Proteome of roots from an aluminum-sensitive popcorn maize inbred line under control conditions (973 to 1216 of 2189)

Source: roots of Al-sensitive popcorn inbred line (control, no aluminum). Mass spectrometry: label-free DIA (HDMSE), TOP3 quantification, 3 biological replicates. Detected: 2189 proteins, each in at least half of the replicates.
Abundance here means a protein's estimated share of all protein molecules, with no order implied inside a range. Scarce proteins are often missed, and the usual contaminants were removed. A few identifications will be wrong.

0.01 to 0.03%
  A0A1X7YED4 (Uncharacterized protein)
  A0A1X7YEY9 (Aldehyde dehydrogenase)
  AMADH2 (Aminoaldehyde dehydrogenase 2) [C6KEM4]
  AO2 (Indole-3-acetaldehyde oxidase) [O23888]
  CYP71Z16 (Dolabradiene monooxygenase) [A0A1D6GQ67]
  DHAR3 (Dehydroascorbate reductase) [B4FT31]
  gpt (Glucose-6-phosphate/phosphate translocator 2) [O64909]
  K7VAS4 (Eukaryotic translation initiation factor 3 subunit M)
  LOC100127013 (NADH dehydrogenase2) [B4G1P2]
  LOC100191165 (2-dehydro-3-deoxyphosphooctonate aldolase) [B4F7V1]
  LOC100191617 (Glycosyltransferase) [B4F9H1]
  LOC100192687 (Peroxisomal (S)-2-hydroxy-acid oxidase GLO1) [A0A1D6DYU9]
  LOC100192700 (Peroxisomal membrane protein 11C) [B4FCB9]
  LOC100192966 (NAD(P)-binding Rossmann-fold superfamily protein) [B4FDB1]
  LOC100193148 (5'-methylthioadenosine/S-adenosylhomocysteine nucleosidase 2) [B4FNZ5]
  LOC100193642 (Putative glycolipid transfer protein (GLTP) family protein) [A0A096QUD1]
  LOC100193663 (Malate dehydrogenase) [B4FFV3]
  LOC100193720 (40S ribosomal protein S25-1) [B4FG22]
  LOC100193743 (Malate dehydrogenase) [B4FG53]
  LOC100193813 (Nuclear transport factor 2 (NTF2) family protein with RNA binding (RRM-RBD-RNP motifs) domain) [K7TNM4]
  LOC100193869 (Eukaryotic translation initiation factor 2 subunit alpha) [K7WEB1]
  LOC100194026 (Elongation factor Tu) [B4FH57]
  LOC100194039 (4-hydroxy-tetrahydrodipicolinate reductase 2 chloroplastic) [B4FH75]
  LOC100194050 (Phosphoenolpyruvate carboxylase family protein) [C0P4Z5]
  LOC100194112 (40S ribosomal protein S3-1) [B4FHH2]
  LOC100194345 (40S ribosomal protein S17-1) [B4FID1]
  LOC100216794 (40S ribosomal protein S13) [B6SJ18]
  LOC100216881 (Peroxidase) [B4FK72]
  LOC100272672 (Phenolic glucoside malonyltransferase 1) [A0A096TSS0]
  LOC100272710 (Ras-related protein RABA1f) [B4FQ28]
  LOC100273134 (14-3-3-like protein) [K7U5A5]
  LOC100273202 (Carboxypeptidase) [B4FWQ4]
  LOC100273471 (RNA-binding (RRM/RBD/RNP motifs) family protein) [K7VDH6]
  LOC100273650 (Putative carboxylesterase 8) [B4FWS6]
  LOC100273945 (26S protease regulatory subunit S10B homolog B) [A0A1D6P390]
  LOC100274039 (Early nodulin-like protein 16) [B4FYQ7]
  LOC100274227 (40S ribosomal protein S7) [B4FZN6]
  LOC100274316 (IAA-amino acid hydrolase ILR1-like 4) [B4F861]
  LOC100274442 (ADPATP carrier protein 1 mitochondrial) [B4G119]
  LOC100274585 (Dirigent protein) [B4G233]
  LOC100275494 (Sulfurtransferase) [A0A1D6KFZ0]
  LOC100276862 (DUF1338 domain-containing protein) [B8A230]
  LOC100277067 (2-oxoglutarate (2OG) and Fe(II)-dependent oxygenase superfamily protein) [B6TNK2]
  LOC100277419 (Protein DJ-1 homolog B) [K7VUU0]
  LOC100279194 (Acetyl-coenzyme A synthetase) [A0A1D6H9J3]
  LOC100279205 (Tyrosine aminotransferase) [A0A1D6QM75]
  LOC100279587 (Phosphotransferase) [B7ZYX4]
  LOC100279940 (Eukaryotic aspartyl protease family protein) [B8A0S8]
  LOC100280060 (Glutathione peroxidase) [B8A1P1]
  LOC100280082 (Sulfotransferase) [B6STJ6]
  LOC100280735 (D-3-phosphoglycerate dehydrogenase) [C0PLN9]
  LOC100280821 (Proteasome subunit beta) [A0A1D6KJT7]
  LOC100281303 (Glycosyltransferase) [K7URK6]
  LOC100281319 (Benzoxazinone synthesis14) [B6SUA1]
  LOC100281514 (Carboxypeptidase) [C0P7P2]
  LOC100282053 (S-formylglutathione hydrolase) [B6T2Y5]
  LOC100282067 (Endonuclease 2) [B6T329]
  LOC100282128 (Short chain alcohol dehydrogenase1) [A0A1D6GEX5]
  LOC100282194 (Cysteine desulfurase mitochondrial) [B4FLP7]
  LOC100282267 (Actin-1) [B4FPG2]
  LOC100282283 (Acetyl-CoA acetyltransferase, cytosolic 1) [B4F9B2]
  LOC100282547 (60S ribosomal protein L33-B) [B6T8S6]
  LOC100282625 (Aspartate aminotransferase chloroplastic) [A0A1D6HNF7]
  LOC100282651 (Wound/stress protein) [K7U5W7]
  LOC100282717 (40S ribosomal protein S3a) [B6TAQ5]
  LOC100282854 (Dehydrogenase/reductase SDR family member 2) [A0A1D6HXF7]
  LOC100282887 (Peptidyl-prolyl cis-trans isomerase) [B6TCE9]
  LOC100282953 (40S ribosomal protein S17-4) [K7VDJ2]
  LOC100283215 (14-3-3-like protein A) [B6TFS9]
  LOC100283222 (Chemocyanin) [B6TFW6]
  LOC100283595 (Putative oxidoreductase, aldo/keto reductase family protein) [K7UZN5]
  LOC100283652 (Gibberellin receptor GID1L2) [B6TKC8]
  LOC100283655 (60S ribosomal protein L13a-1) [C0HFM4]
  LOC100283694 (NAD(P)-linked oxidoreductase superfamily protein) [B6TKQ4]
  LOC100283735 (Phosphotransferase) [C0HF79]
  LOC100283878 (Actin-7) [B4FRH8]
  LOC100283981 (Proteasome subunit beta) [B4FN21]
  LOC100284052 (Delta-aminolevulinic acid dehydratase) [A0A1D6GVM3]
  LOC100284103 (Pyruvate dehydrogenase E1 component subunit beta) [B7ZWU6]
  LOC100284190 (Dihydroflavonol-4-reductase) [A0A1D6I797]
  LOC100284217 (Gibberellin receptor GID1L2) [K7U051]
  LOC100284612 (4-methyl-5-thiazole monophosphate biosynthesis protein) [B6TVM7]
  LOC100284797 (Pectin lyase-like superfamily protein) [B4G0U5]
  LOC100284846 (Dihydroflavonol-4-reductase) [B6TY10]
  LOC100285172 (Eukaryotic peptide chain release factor subunit 1-1) [B6U1I9]
  LOC100285213 (Heat shock 70 kDa protein 14) [B6U237]
  LOC100285268 (60S ribosomal protein L26-1) [B6TPG2]
  LOC100285497 (UDP-glucose 6-dehydrogenase) [B6U5L3]
  LOC100285512 (Cytochrome b561 and DOMON domain-containing protein) [C4J5B0]
  LOC100286074 (60S ribosomal protein L18a) [B6T1D8]
  LOC100286168 (Heat shock 70 kDa protein 6 chloroplastic) [K7UCZ5]
  LOC100286245 (3-isopropylmalate dehydratase small subunit 2) [A0A096UAZ3]
  LOC100304373 (Long chain acyl-CoA synthetase 8) [A0A1D6QGV9]
  LOC100381284 (Serine/threonine-protein phosphatase) [B4G1M9]
  LOC100382232 (Calreticulin-3) [C0P3S3]
  LOC100382290 (Tubulin beta chain) [C0P664]
  LOC100382295 (UTP--glucose-1-phosphate uridylyltransferase) [C0P429]
  LOC100382511 (Alkaline/neutral invertase CINV2) [C0P5I5]
  LOC100382637 (Leukotriene A-4 hydrolase-like protein) [C0P5E7]
  LOC100382651 (Cytochrome P450 CYP72A123) [B6SXS5]
  LOC100382965 (26S proteasome non-ATPase regulatory subunit 1 homolog) [A0A1D6IYV8]
  LOC100383565 (Alcohol dehydrogenase-like 3) [C0PH47]
  LOC100383599 (Dihydrolipoyl dehydrogenase) [C0PHH5]
  LOC100383873 (Cullin-associated NEDD8-dissociated protein 1) [A0A1D6QSG1]
  LOC100501272 (Phospho-2-dehydro-3-deoxyheptonate aldolase) [A0A1D6F1X1]
  LOC100501905 (Alpha-xylosidase 1) [A0A1D6MM31]
  LOC100502178 (Fructokinase-1) [B6U666]
  LOC103629835 (Putative FAD-binding Berberine family protein) [A0A1D6LT92]
  LOC103629963 (Glycosyltransferase) [A0A1D6LW97]
  LOC103630125 (Heat shock 70 kDa protein 14) [A0A1D6M007]
  LOC103630156 (Carboxypeptidase) [A0A1D6M0I7]
  LOC103630430 (Delta-1-pyrroline-5-carboxylate synthase) [A0A1D6M5N9]
  LOC103630457 (GroES-like zinc-binding alcohol dehydrogenase family protein) [A0A1D6JJP0]
  LOC103631970 (Putative carboxylesterase 15) [A0A1D6HSR3]
  LOC103633263 (O-Glycosyl hydrolase family 17 protein) [A0A1D6IE38]
  LOC103634444 (Pyruvate decarboxylase 2) [A0A1D6IP62]
  LOC103640919 (Delta(12)-fatty-acid desaturase) [K7TNB1]
  LOC103644149 (rRNA N-glycosidase) [A0A1D6L706]
  LOC103644157 (Aldehyde oxidase4) [A0A1D6L748]
  LOC103644195 (AAA-ATPase ASD mitochondrial) [A0A1D6L840]
  LOC103645845 (UDP-glycosyltransferase 89B1) [A0A1D6DW28]
  LOC103645947 (AICARFT/IMPCHase bienzyme family protein) [A0A1D6DZR9]
  LOC103646993 (Dirigent protein) [B6TQI8]
  LOC103647733 (O-Glycosyl hydrolase family 17 protein) [A0A1D6EXK7]
  LOC103651357 (RING-type E3 ubiquitin transferase) [A0A1D6NFU7]
  LOC103652531 (ABC transporter B family member 9) [A0A1D6NEN5]
  LOC103653730 (3-ketoacyl reductase GL8B) [Q6A4M2]
  LOC103654816 (ABC transporter G family member 40) [K7UR04]
  LOC107546759 (Peroxidase) [A0A1D6H658]
  LOC109943508 (Cytochrome b5) [B6UG51]
  LOC542172 (GTP-binding protein SAR1A) [B4FPT6]
  LOC542610 (Ribosomal protein L26) [A0A1D6MLR1]
  LOC606407 (Calcium dependent protein kinase11) [Q7Y037]
  MPK6-2 (Mitogen-activated protein kinase) [K7VAM9]
  nad9 (NADH dehydrogenase subunit 9) [Q6R9L0]
  nfa103 (NAP1-related protein 2) [Q94F79]
  P29038 (L-lactate dehydrogenase)
  pco103560(319) (Protein P21) [A0A1D6KZ34]
  PIP1-1 (Aquaporin PIP1-1) [Q41870]
  RPP2A (Large ribosomal subunit protein P2A) [P46252]
  ZEAMMB73_Zm00001d003016 (Phenylalanine ammonia-lyase) [A0A1D6E5Y9]
  ZEAMMB73_Zm00001d003081 (Glutaredoxin homolog1) [B6THA1]
  ZEAMMB73_Zm00001d003602 (Transmembrane CLPTM1 family protein) [A0A1D6E9Z3]
  ZEAMMB73_Zm00001d003947 (2-oxoglutarate dehydrogenase E1 component) [A0A1D6ECM5]
  ZEAMMB73_Zm00001d004349 (60S ribosomal protein L35-1) [A0A1D6QQ10]
  ZEAMMB73_Zm00001d004564 (Aconitate hydratase) [A0A1D6EGB8]
  ZEAMMB73_Zm00001d006056 (L-ascorbate peroxidase 2 cytosolic) [A0A1D6ESK0]
  ZEAMMB73_Zm00001d009738 (Tubulin gamma-2 chain) [A0A1D6FLE9]
  ZEAMMB73_Zm00001d010255 (Guanosine nucleotide diphosphate dissociation inhibitor) [A0A1D6FQ43]
  ZEAMMB73_Zm00001d011100 (Eukaryotic translation initiation factor 3 subunit F) [K7V686]
  ZEAMMB73_Zm00001d011832 (G-type lectin S-receptor-like serine/threonine-protein kinase SD2-5) [C0P3V1]
  ZEAMMB73_Zm00001d011854 (Villin-2) [A0A1D6G4I6]
  ZEAMMB73_Zm00001d013505 (Proteasome subunit beta) [A0A1D6GK62]
  ZEAMMB73_Zm00001d013669 (Chaperone protein dnaJ 3) [A0A1D6GLE3]
  ZEAMMB73_Zm00001d014030 (Malate dehydrogenase) [A0A1D6GPH0]
  ZEAMMB73_Zm00001d014258 (Alanine aminotransferase5) [A0A1D6GRA6]
  ZEAMMB73_Zm00001d014969 (Ribosomal protein L37) [A0A1D6K504]
  ZEAMMB73_Zm00001d015259 (26S proteasome non-ATPase regulatory subunit 2 homolog) [A0A1D6H0U1]
  ZEAMMB73_Zm00001d016318 (Guanosine nucleotide diphosphate dissociation inhibitor) [A0A1D6H6Q9]
  ZEAMMB73_Zm00001d016566 (Gamma carbonic anhydrase-like 2 mitochondrial) [A0A1D6H8X3]
  ZEAMMB73_Zm00001d017117 (26S proteasome non-ATPase regulatory subunit 6-like protein) [A0A1D6HCE3]
  ZEAMMB73_Zm00001d017330 (ATP-dependent Clp protease proteolytic subunit) [A0A1D6HE45]
  ZEAMMB73_Zm00001d017639 (Chitinase 1) [A0A1D6HG33]
  ZEAMMB73_Zm00001d017801 (Formate dehydrogenase chloroplastic/mitochondrial) [A0A1D6HHV1]
  ZEAMMB73_Zm00001d018542 (DEAD-box ATP-dependent RNA helicase 34) [A0A1D6HQ88]
  ZEAMMB73_Zm00001d018633 (Pyridoxal 5'-phosphate synthase-like subunit PDX1.2) [B4FRZ2]
  ZEAMMB73_Zm00001d018936 (Putative ribose-5-phosphate isomerase 3 chloroplastic) [A0A1D6HTG4]
  ZEAMMB73_Zm00001d019497 (Heteroglycan glucosidase 1) [A0A1D6HXT2]
  ZEAMMB73_Zm00001d020201 (60S ribosomal protein L35a-2) [A0A096SXU4]
  ZEAMMB73_Zm00001d020309 (Enolase 1 chloroplastic) [A0A1D6I3E4]
  ZEAMMB73_Zm00001d020402 (Putative cinnamyl alcohol dehydrogenase 6) [A0A1D6I3Z9]
  ZEAMMB73_Zm00001d021119 (Beta-glucosidase 11) [A0A1D6I8D2]
  ZEAMMB73_Zm00001d021392 (Transmembrane 9 superfamily member) [C0HG48]
  ZEAMMB73_Zm00001d021770 (Peroxisomal isocitrate dehydrogenase) [A0A1D6IFD4]
  ZEAMMB73_Zm00001d021901 (Stress-induced protein1) [C0P7Y2]
  ZEAMMB73_Zm00001d023516 (Salt stress-induced protein) [A0A1D6ITS1]
  ZEAMMB73_Zm00001d023749 (Prolyl endopeptidase) [A0A1D6IVE1]
  ZEAMMB73_Zm00001d024207 (Alpha-humulene/(-)-(E)-beta-caryophyllene synthase) [A0A1D6IY09]
  ZEAMMB73_Zm00001d025402 (Peroxidase) [A0A1D6J6Y6]
  ZEAMMB73_Zm00001d026118 (Sodium/hydrogen exchanger 2) [A0A1D6JCS4]
  ZEAMMB73_Zm00001d026265 (26S proteasome non-ATPase regulatory subunit 1 homolog) [A0A1D6JDW5]
  ZEAMMB73_Zm00001d026619 (Pyruvate kinase) [A0A1D6JI10]
  ZEAMMB73_Zm00001d028218 (Methionine--tRNA ligase cytoplasmic) [A0A1D6JT97]
  ZEAMMB73_Zm00001d028882 (Actin-11) [A0A1D6K0A2]
  ZEAMMB73_Zm00001d028996 (Transducin/WD40 repeat-like superfamily protein) [A0A1D6K1B8]
  ZEAMMB73_Zm00001d030046 (ATP-dependent DNA helicase) [A0A1D6K996]
  ZEAMMB73_Zm00001d031749 (Glutamate decarboxylase) [B6TT27]
  ZEAMMB73_Zm00001d031891 (Peptidase M1 family protein) [A0A1D6KM21]
  ZEAMMB73_Zm00001d032257 (Aminoaldehyde dehydrogenase 1b) [A0A1D6KPH7]
  ZEAMMB73_Zm00001d032527 (Hydroxycinnamoyltransferase13) [A0A1D6KRC5]
  ZEAMMB73_Zm00001d032531 (Membrane steroid-binding protein 1) [A0A1D6KRE0]
  ZEAMMB73_Zm00001d032605 (Alpha-galactosidase) [A0A1D6KS86]
  ZEAMMB73_Zm00001d033108 (Lysine--tRNA ligase) [A0A1D6KWC7]
  ZEAMMB73_Zm00001d033237 (Uncharacterized conserved protein UCP031088 alpha/beta hydrolase) [A0A1D6KX49]
  ZEAMMB73_Zm00001d033292 (p-loop containing nucleoside triphosphate hydrolase superfamily protein) [A0A1D6KXH4]
  ZEAMMB73_Zm00001d033552 (Plasma membrane ATPase) [A0A1D6KZT1]
  ZEAMMB73_Zm00001d033649 (Beta-glucosidase 44) [A0A1D6L129]
  ZEAMMB73_Zm00001d034017 (Exhydrolase II) [A0A1D6L4F1]
  ZEAMMB73_Zm00001d034388 (Aldehyde oxidase4) [A0A1D6L783]
  ZEAMMB73_Zm00001d034760 (Ferredoxin) [B6STH7]
  ZEAMMB73_Zm00001d034890 (Outer envelope pore protein 24A chloroplastic) [A0A1D6LC68]
  ZEAMMB73_Zm00001d034940 (ABC transporter G family member 34) [A0A1D6LCT0]
  ZEAMMB73_Zm00001d036024 (Aldo/keto reductase AKR1) [A0A1D6LKC6]
  ZEAMMB73_Zm00001d036370 (Chitinase2) [A0A1D6LMS5]
  ZEAMMB73_Zm00001d036442 (Peptidyl-prolyl cis-trans isomerase) [A0A1D6LN76]
  ZEAMMB73_Zm00001d037018 (DUF538 family protein) [B4FMB1]
  ZEAMMB73_Zm00001d037108 (3-oxoacyl-[acyl-carrier-protein] synthase) [A0A1D6LUH4]
  ZEAMMB73_Zm00001d038021 (ARM repeat superfamily protein) [A0A1D6M2S2]
  ZEAMMB73_Zm00001d038085 (Protein RETICULATA-RELATED 4 chloroplastic) [A0A1D6M325]
  ZEAMMB73_Zm00001d038136 (Alpha/beta-Hydrolases superfamily protein) [A0A1D6M3P0]
  ZEAMMB73_Zm00001d038579 (Phosphoglycerate kinase) [A0A1D6M7C2]
  ZEAMMB73_Zm00001d038605 (Glycosyltransferase) [A0A1D6M7J3]
  ZEAMMB73_Zm00001d038649 (14-3-3-like protein GF14 nu) [A0A1D6M7R9]
  ZEAMMB73_Zm00001d039246 (40S ribosomal protein S24) [A0A1D6MEQ1]
  ZEAMMB73_Zm00001d039264 (D-amino-acid transaminase chloroplastic) [A0A1D6MET1]
  ZEAMMB73_Zm00001d039518 (Eukaryotic initiation factor3) [A0A1D6MHW1]
  ZEAMMB73_Zm00001d039947 (Spermidine hydroxycinnamoyl transferase) [A0A1D6MLX0]
  ZEAMMB73_Zm00001d040603 (ATP-citrate synthase beta chain protein 2) [A0A1D6MRM3]
  ZEAMMB73_Zm00001d041710 (Glutathione synthetase) [A0A1D6MXS5]
  ZEAMMB73_Zm00001d042084 (Villin-2) [A0A1D6N146]
  ZEAMMB73_Zm00001d043195 (Metacaspase-6) [A0A1D6N9H5]
  ZEAMMB73_Zm00001d043845 (Glutamate synthase 1) [A0A1D6NFK0]
  ZEAMMB73_Zm00001d045004 (LL-diaminopimelate aminotransferase chloroplastic) [A0A1D6NSS9]
  ZEAMMB73_Zm00001d046468 (Coatomer subunit beta'-3) [A0A1D6P2W1]
  ZEAMMB73_Zm00001d047481 (Putative nucleolar protein 5-1) [K7VDW5]
  ZEAMMB73_Zm00001d047778 (ADP-ribosylation factor 2) [A0A1D6PDD6]
  ZEAMMB73_Zm00001d047845 (Putative O-Glycosyl hydrolase superfamily protein) [K7VJL4]
  ZEAMMB73_Zm00001d048145 ([Pyruvate dehydrogenase (Acetyl-transferring)] kinase mitochondrial) [A0A1D6PI18]
  ZEAMMB73_Zm00001d048514 (Brown midrib4) [A0A1D6PLH0]
  ZEAMMB73_Zm00001d049208 (Protein transport protein Sec24-like CEF) [A0A1D6PT82]
  ZEAMMB73_Zm00001d049351 (Thioesterase superfamily protein) [C0HJ53]
  ZEAMMB73_Zm00001d049975 (Enoyl-[acyl-carrier-protein] reductase) [A0A1D6PZ73]
  ZEAMMB73_Zm00001d050955 (Putative cytochrome P450 superfamily protein) [A0A1D6Q425]
  ZEAMMB73_Zm00001d051392 (Glutathione peroxidase) [B4FRF0]
  ZEAMMB73_Zm00001d051634 (Ribose-phosphate pyrophosphokinase 4) [K7UYT7]
  ZEAMMB73_Zm00001d051885 (ATG8-interacting protein 1) [A0A1D6QAN9]
  ZEAMMB73_Zm00001d052308 (Clathrin heavy chain) [A0A1D6QFT9]
  ZEAMMB73_Zm00001d052336 (Peroxidase) [A0A1D6QGI0]
  ZEAMMB73_Zm00001d052493 (Aluminum induced protein with YGL and LRDR motifs) [K7V2C1]
  ZEAMMB73_Zm00001d053001 (Eukaryotic aspartyl protease family protein) [K7V3W5]
  ZEAMMB73_Zm00001d053675 (Lipoxygenase) [A0A1D6QRG1]
  ZEAMMB73_Zm00001d053790 (ATP-dependent DNA helicase) [A0A1D6QS96]
  ZEAMMB73_Zm00001d054078 (Uncharacterized conserved protein UCP022280) [A0A1D6QV58]
  ZmNAS3 (Nicotianamine synthase 3) [Q8LT22]